## LPE 15:0

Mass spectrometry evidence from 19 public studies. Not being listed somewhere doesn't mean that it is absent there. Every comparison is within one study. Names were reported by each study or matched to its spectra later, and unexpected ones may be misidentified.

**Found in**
  head (Drosophila melanogaster)  2 studies
  mother bulb (Corydalis yanhusuo)  1 study
  son bulb (Corydalis yanhusuo)  1 study
  intestinal lumen (Homo sapiens)  1 study
  stool (Homo sapiens)  1 study
  MCF-7 cells (Homo sapiens)  1 study
  A549 cells (Homo sapiens)  1 study
  frontal cortex (Homo sapiens)  1 study
  blood (Homo sapiens)  1 study
  feces (Mus musculus)  1 study
  liver (Mus musculus)  1 study
  cecum (Mus musculus with Bacteroides thetaiotaomicron)  1 study
  bone marrow-derived macrophages (Mus musculus)  1 study
  adipose tissue (Mus musculus)  1 study
  spleen (Myotis lucifugus)  1 study
  spleen (Myotis lucifugus with Pseudogymnoascus destructans)  1 study
  white adipose tissue (Myotis lucifugus)  1 study
  distal colon (Rattus norvegicus)  1 study
  colon (Rattus norvegicus)  1 study
  intestinal neoplasm (Rattus norvegicus)  1 study
  cultured cells (Veillonella parvula)  1 study
  feces (microbial community with Homo sapiens)  1 study

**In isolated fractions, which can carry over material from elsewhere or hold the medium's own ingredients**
  frontal cortex, extracellular vesicles (Homo sapiens)  1 study

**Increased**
  TLR7 ligand (48 h) vs untreated [bone marrow-derived macrophages differentiated in culture from C57BL/6J mice]: 1.6× (n=4)
  TLR2 ligand (48 h) vs untreated [bone marrow-derived macrophages from C57BL/6J mice]: 1.6× (n=4)
  TLR7 ligand (48 h) vs untreated [bone marrow-derived macrophages from C57BL/6J mice]: 1.7× (n=4)
  TLR4 ligand (48 h) vs untreated, in MyD88 knockout [bone marrow-derived macrophages from C57BL/6J mice]: 1.8× (n=4)
  outer layer of 3D spheroid vs 2D monolayer [human HCT 116 colon carcinoma cells]: 5.2× (n=4)

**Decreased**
  TLR4 ligand vs untreated, in IFNAR knockout cells [bone marrow-derived macrophages from C57BL/6J mice, IFNAR knockout]: quantified only in untreated (n=4)
  SPT knockout B. thetaiotaomicron vs wild-type B. thetaiotaomicron colonization [caecal samples of germ-free C57BL/6 mice colonized with Bacteroides thetaiotaomicron]: 2.7× (n=6)
  glial Ak1 knockdown vs control [heads of adult Drosophila melanogaster]: 1.7× (n=3)
  maturity period vs expansion period [son bulbs of field-grown Corydalis yanhusuo]: 1.6× (n=3)